## Canis lupus Mannosyl-oligosaccharide glucosidase (MOGS)

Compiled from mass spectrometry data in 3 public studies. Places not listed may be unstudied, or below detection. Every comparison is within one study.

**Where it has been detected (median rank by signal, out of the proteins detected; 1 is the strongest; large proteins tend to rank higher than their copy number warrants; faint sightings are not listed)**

* mammary tumor [rank 1000 of 2000 (1 study)]
* endothelial colony-forming cells [rank 2100 of 7200 (1 study)]

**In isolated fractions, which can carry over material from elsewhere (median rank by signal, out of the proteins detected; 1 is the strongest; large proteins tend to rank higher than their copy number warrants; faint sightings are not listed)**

* jejunum, mucus [rank 910 of 3500 (1 study)]